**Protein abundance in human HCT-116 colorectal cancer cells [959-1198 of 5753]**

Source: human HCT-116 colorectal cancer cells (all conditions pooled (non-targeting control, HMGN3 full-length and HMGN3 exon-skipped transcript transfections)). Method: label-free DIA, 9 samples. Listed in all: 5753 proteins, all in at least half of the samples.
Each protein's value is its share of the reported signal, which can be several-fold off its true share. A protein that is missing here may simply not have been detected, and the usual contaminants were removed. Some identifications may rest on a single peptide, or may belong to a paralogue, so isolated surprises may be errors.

| symbol | accession | amount (ppm) | found in |
| --- | --- | --- | --- |
| TSR1 | Q2NL82 | 180 | 9/9 |
| RTRAF | Q9Y224 | 180 | 9/9 |
| CSNK2B | P67870 | 180 | 9/9 |
| PODXL | O00592 | 180 | 9/9 |
| CKM | P06732 | 180 | 9/9 |
| WDR18 | Q9BV38 | 180 | 9/9 |
| FH | P07954 | 180 | 9/9 |
| GNPDA1 | P46926 | 180 | 9/9 |
| CNN3 | Q15417 | 180 | 9/9 |
| LRPAP1 | P30533 | 180 | 9/9 |
| SH3GL1 | Q99961 | 180 | 9/9 |
| ABCF2 | Q9UG63 | 180 | 9/9 |
| GAR1 | Q9NY12 | 180 | 9/9 |
| MVP | Q14764 | 180 | 9/9 |
| GFPT1 | Q06210 | 180 | 9/9 |
| DDX47 | Q9H0S4 | 180 | 9/9 |
| PSMA7 | O14818 | 180 | 9/9 |
| ATP6V1A | P38606 | 180 | 9/9 |
| PSMB7 | Q99436 | 180 | 9/9 |
| WDR43 | Q15061 | 180 | 9/9 |
| MAD2L1 | Q13257 | 180 | 9/9 |
| APEH | P13798 | 180 | 9/9 |
| LYPLA1 | O75608 | 180 | 9/9 |
| FAF2 | Q96CS3 | 180 | 9/9 |
| TFAM | Q00059 | 180 | 9/9 |
| NUP155 | O75694 | 180 | 9/9 |
| ASS1 | P00966 | 180 | 9/9 |
| SPINT2 | O43291 | 180 | 9/9 |
| LANCL1 | O43813 | 180 | 9/9 |
| RPS24 | P62847 | 180 | 9/9 |
| NQO1 | P15559 | 180 | 9/9 |
| NUDT21 | O43809 | 180 | 9/9 |
| SPTAN1 | Q13813 | 180 | 9/9 |
| STK39 | Q9UEW8 | 180 | 9/9 |
| MRPS9 | P82933 | 180 | 9/9 |
| RFC5 | P40937 | 170 | 9/9 |
| DERL1 | Q9BUN8 | 170 | 9/9 |
| CDK2 | P24941 | 170 | 9/9 |
| PPP3CA | Q08209 | 170 | 9/9 |
| U2SURP | O15042 | 170 | 9/9 |
| UQCRC2 | P22695 | 170 | 9/9 |
| NAT10 | Q9H0A0 | 170 | 9/9 |
| ARPC5L | Q9BPX5 | 170 | 9/9 |
| RDH13 | Q8NBN7 | 170 | 9/9 |
| SRSF9 | Q13242 | 170 | 9/9 |
| RAB18 | Q9NP72 | 170 | 9/9 |
| DRAP1 | Q14919 | 170 | 9/9 |
| PDS5A | Q29RF7 | 170 | 9/9 |
| HMGCS1 | Q01581 | 170 | 9/9 |
| COPZ1 | P61923 | 170 | 9/9 |
| LRRC47 | Q8N1G4 | 170 | 9/9 |
| UCHL5 | Q9Y5K5 | 170 | 9/9 |
| ACACA | Q13085 | 170 | 9/9 |
| ARL8B | Q9NVJ2 | 170 | 9/9 |
| PQBP1 | O60828 | 170 | 9/9 |
| PGM1 | P36871 | 170 | 9/9 |
| ATP6V1B2 | P21281 | 170 | 9/9 |
| ELOB | Q15370 | 170 | 9/9 |
| ZFR | Q96KR1 | 170 | 9/9 |
| SRPRA | P08240 | 170 | 9/9 |
| PDHA1 | P08559 | 170 | 9/9 |
| PREB | Q9HCU5 | 170 | 9/9 |
| ALDH9A1 | P49189 | 170 | 9/9 |
| PPM1G | O15355 | 170 | 9/9 |
| TXNL1 | O43396 | 170 | 9/9 |
| DIS3 | Q9Y2L1 | 170 | 9/9 |
| TOMM70 | O94826 | 170 | 9/9 |
| SRSF4 | Q08170 | 170 | 9/9 |
| SMARCC1 | Q92922 | 170 | 9/9 |
| DKC1 | O60832 | 170 | 9/9 |
| CAVIN1 | Q6NZI2 | 170 | 9/9 |
| AP2A1 | O95782 | 170 | 9/9 |
| RFC4 | P35249 | 170 | 9/9 |
| COX6B1 | P14854 | 170 | 9/9 |
| UBE2L3 | P68036 | 170 | 9/9 |
| TRIM25 | Q14258 | 170 | 9/9 |
| DNAJC7 | Q99615 | 170 | 9/9 |
| HLA-B | P01889 | 170 | 9/9 |
| ACOT9 | Q9Y305 | 170 | 9/9 |
| DDX42 | Q86XP3 | 170 | 9/9 |
| TMED10 | P49755 | 170 | 9/9 |
| ATP5IF1 | Q9UII2 | 170 | 9/9 |
| PSMB6 | P28072 | 170 | 9/9 |
| IDH2 | P48735 | 170 | 9/9 |
| STT3A | P46977 | 170 | 9/9 |
| MACROH2A2 | Q9P0M6 | 170 | 9/9 |
| TSFM | P43897 | 170 | 9/9 |
| COPS4 | Q9BT78 | 170 | 9/9 |
| WRNIP1 | Q96S55 | 160 | 9/9 |
| BLVRB | P30043 | 160 | 9/9 |
| SDHB | P21912 | 160 | 9/9 |
| PLBD2 | Q8NHP8 | 160 | 9/9 |
| PGM3 | O95394 | 160 | 9/9 |
| S100A16 | Q96FQ6 | 160 | 9/9 |
| PRKAR2A | P13861 | 160 | 9/9 |
| MTA2 | O94776 | 160 | 9/9 |
| TOR1AIP1 | Q5JTV8 | 160 | 9/9 |
| CYP51A1 | Q16850 | 160 | 9/9 |
| ISG15 | P05161 | 160 | 9/9 |
| ACIN1 | Q9UKV3 | 160 | 9/9 |
| MRPL45 | Q9BRJ2 | 160 | 9/9 |
| PRRC1 | Q96M27 | 160 | 9/9 |
| AIMP1 | Q12904 | 160 | 9/9 |
| POLR1C | O15160 | 160 | 9/9 |
| PFKM | P08237 | 160 | 9/9 |
| SURF4 | O15260 | 160 | 9/9 |
| USO1 | O60763 | 160 | 9/9 |
| PDE12 | Q6L8Q7 | 160 | 9/9 |
| NMT1 | P30419 | 160 | 9/9 |
| NUP93 | Q8N1F7 | 160 | 9/9 |
| MCTS1 | Q9ULC4 | 160 | 9/9 |
| EPHX1 | P07099 | 160 | 9/9 |
| STT3B | Q8TCJ2 | 160 | 9/9 |
| AKR1E2 | Q96JD6 | 160 | 9/9 |
| SLC25A24 | Q6NUK1 | 160 | 9/9 |
| TNPO2 | O14787 | 160 | 9/9 |
| PSMB1 | P20618 | 160 | 9/9 |
| DDX52 | Q9Y2R4 | 160 | 9/9 |
| EHD4 | Q9H223 | 160 | 9/9 |
| GNS | P15586 | 160 | 9/9 |
| DAP3 | P51398 | 160 | 9/9 |
| TOMM20 | Q15388 | 160 | 9/9 |
| MGST1 | P10620 | 160 | 8/9 |
| SEPTIN7 | Q16181 | 160 | 9/9 |
| POR | P16435 | 160 | 9/9 |
| EDC4 | Q6P2E9 | 160 | 9/9 |
| MRPL19 | P49406 | 160 | 9/9 |
| CDC73 | Q6P1J9 | 160 | 9/9 |
| MRPS5 | P82675 | 160 | 9/9 |
| TMED7 | Q9Y3B3 | 160 | 9/9 |
| PSMC6 | P62333 | 160 | 9/9 |
| TRAPPC3 | O43617 | 160 | 9/9 |
| PSMD4 | P55036 | 160 | 9/9 |
| PRPF3 | O43395 | 160 | 9/9 |
| RRP1 | P56182 | 160 | 9/9 |
| BAG6 | P46379 | 160 | 9/9 |
| LSR | Q86X29 | 160 | 9/9 |
| C19orf53 | Q9UNZ5 | 160 | 9/9 |
| PGP | A6NDG6 | 160 | 9/9 |
| ACTR3 | P61158 | 160 | 9/9 |
| SYMPK | Q92797 | 160 | 9/9 |
| CTSB | P07858 | 160 | 9/9 |
| CSTB | P04080 | 160 | 9/9 |
| WDR12 | Q9GZL7 | 160 | 9/9 |
| HK1 | P19367 | 160 | 9/9 |
| CDK9 | P50750 | 160 | 9/9 |
| GRHPR | Q9UBQ7 | 160 | 9/9 |
| ESD | P10768 | 150 | 9/9 |
| ADAR | P55265 | 150 | 9/9 |
| SNRPD3 | P62318 | 150 | 9/9 |
| NCEH1 | Q6PIU2 | 150 | 9/9 |
| NFYC | Q13952 | 150 | 9/9 |
| PFDN1 | O60925 | 150 | 9/9 |
| DECR1 | Q16698 | 150 | 9/9 |
| ME2 | P23368 | 150 | 9/9 |
| PDCD11 | Q14690 | 150 | 9/9 |
| DNASE2 | O00115 | 150 | 9/9 |
| EPB41L2 | O43491 | 150 | 9/9 |
| ZC3H14 | Q6PJT7 | 150 | 9/9 |
| ANXA11 | P50995 | 150 | 9/9 |
| PSMD5 | Q16401 | 150 | 9/9 |
| CRYZ | Q08257 | 150 | 9/9 |
| PSME2 | Q9UL46 | 150 | 9/9 |
| MRPS6 | P82932 | 150 | 9/9 |
| UBAP2L | Q14157 | 150 | 9/9 |
| CARS1 | P49589 | 150 | 9/9 |
| MRTO4 | Q9UKD2 | 150 | 9/9 |
| CUTC | Q9NTM9 | 150 | 9/9 |
| DDRGK1 | Q96HY6 | 150 | 9/9 |
| PLXNB2 | O15031 | 150 | 9/9 |
| HYPK | Q9NX55 | 150 | 9/9 |
| TLN1 | Q9Y490 | 150 | 9/9 |
| SRM | P19623 | 150 | 9/9 |
| FTSJ3 | Q8IY81 | 150 | 9/9 |
| ACOT13 | Q9NPJ3 | 150 | 9/9 |
| NUP35 | Q8NFH5 | 150 | 9/9 |
| PAM16 | Q9Y3D7 | 150 | 9/9 |
| CAPG | P40121 | 150 | 9/9 |
| FARSA | Q9Y285 | 150 | 9/9 |
| ARPC2 | O15144 | 150 | 9/9 |
| MAOB | P27338 | 150 | 9/9 |
| NDUFA4 | O00483 | 150 | 9/9 |
| REEP6 | Q96HR9 | 150 | 9/9 |
| GEMIN5 | Q8TEQ6 | 150 | 9/9 |
| SLC35B2 | Q8TB61 | 150 | 9/9 |
| CMC2 | Q9NRP2 | 150 | 9/9 |
| HAT1 | O14929 | 150 | 9/9 |
| GHITM | Q9H3K2 | 150 | 9/9 |
| CCAR1 | Q8IX12 | 150 | 9/9 |
| SEPTIN11 | Q9NVA2 | 150 | 9/9 |
| FKBP3 | Q00688 | 150 | 9/9 |
| PPP1R12A | O14974 | 150 | 9/9 |
| NUP210 | Q8TEM1 | 150 | 9/9 |
| MTHFD1L | Q6UB35 | 150 | 9/9 |
| USP7 | Q93009 | 150 | 9/9 |
| GTF2F2 | P13984 | 150 | 9/9 |
| VPS26A | O75436 | 150 | 9/9 |
| UBE2Z | Q9H832 | 150 | 9/9 |
| PDCD5 | O14737 | 150 | 9/9 |
| EXOSC4 | Q9NPD3 | 150 | 9/9 |
| LGALS3BP | Q08380 | 150 | 9/9 |
| GNAI3 | P08754 | 150 | 9/9 |
| STRAP | Q9Y3F4 | 150 | 9/9 |
| SQOR | Q9Y6N5 | 150 | 9/9 |
| LARP1 | Q6PKG0 | 150 | 9/9 |
| CDH3 | P22223 | 150 | 9/9 |
| XPO1 | O14980 | 150 | 9/9 |
| VAMP8 | Q9BV40 | 150 | 9/9 |
| CALD1 | Q05682 | 150 | 9/9 |
| POLR1G | O15446 | 150 | 9/9 |
| SON | P18583 | 150 | 9/9 |
| SEC11A | P67812 | 150 | 9/9 |
| GAA | P10253 | 150 | 9/9 |
| CTSZ | Q9UBR2 | 150 | 9/9 |
| CIRBP | Q14011 | 150 | 9/9 |
| SNX12 | Q9UMY4 | 150 | 9/9 |
| ITGA6 | P23229 | 150 | 9/9 |
| NUP107 | P57740 | 150 | 9/9 |
| MRPS34 | P82930 | 140 | 9/9 |
| PNP | P00491 | 140 | 9/9 |
| SCD | O00767 | 140 | 9/9 |
| UBTF | P17480 | 140 | 9/9 |
| SPCS1 | Q9Y6A9 | 140 | 9/9 |
| DNMT1 | P26358 | 140 | 9/9 |
| SUGT1 | Q9Y2Z0 | 140 | 9/9 |
| PMPCA | Q10713 | 140 | 9/9 |
| GDA | Q9Y2T3 | 140 | 9/9 |
| PON2 | Q15165 | 140 | 9/9 |
| TIMM9 | Q9Y5J7 | 140 | 9/9 |
| NDUFA2 | O43678 | 140 | 9/9 |
| MSH2 | P43246 | 140 | 9/9 |
| EMC1 | Q8N766 | 140 | 9/9 |
| PKP3 | Q9Y446 | 140 | 9/9 |
| DNM1L | O00429 | 140 | 9/9 |
| IK | Q13123 | 140 | 9/9 |
| F11R | Q9Y624 | 140 | 9/9 |
| GNB1 | P62873 | 140 | 9/9 |
| GPD2 | P43304 | 140 | 9/9 |
| SNW1 | Q13573 | 140 | 9/9 |
| BCO2 | Q9BYV7 | 140 | 8/9 |